L-lactate dehydrogenase (PF3D7_1325200) in Plasmodium falciparum

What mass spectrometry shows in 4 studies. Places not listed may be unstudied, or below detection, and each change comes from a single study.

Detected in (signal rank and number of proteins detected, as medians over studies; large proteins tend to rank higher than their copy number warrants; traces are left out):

• stage V gametocytes	no. 4 of 2300 (1 study)
• cultured cells	no. 58 of 4100 (1 study)

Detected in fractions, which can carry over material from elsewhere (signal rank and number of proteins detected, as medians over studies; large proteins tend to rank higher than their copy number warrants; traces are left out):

• gametocytes, 45-60% sucrose fraction	no. 180 of 1700 (1 study)
• gametocytes, 35-45% sucrose fraction	no. 230 of 1700 (1 study)
• gametocytes, 25-35% sucrose fraction	no. 230 of 1600 (1 study)

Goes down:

• GID2 knockout vs wild type — Plasmodium falciparum parasites in cultured human red blood cells, whole cell lysate — 1.8-fold (n=5)
• DPL deletion vs wild type, day 6 — Plasmodium falciparum IGP2 gametocytes in cultured human red blood cells — 2.9-fold (n=4)
• DPL deletion vs wild type, day 9 — Plasmodium falciparum IGP2 gametocytes in cultured human red blood cells — 2.5-fold (n=4)
• DPL deletion vs wild type, day 12 — Plasmodium falciparum IGP2 gametocytes in cultured human red blood cells — 3-fold (n=4)

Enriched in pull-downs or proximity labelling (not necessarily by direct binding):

• Pfs230-FLAG pull-down vs wild-type (untagged) pull-down — anti-FLAG pull-downs from stage V gametocytes of Plasmodium falciparum NF54/iGP2 — 2.1-fold (n=3)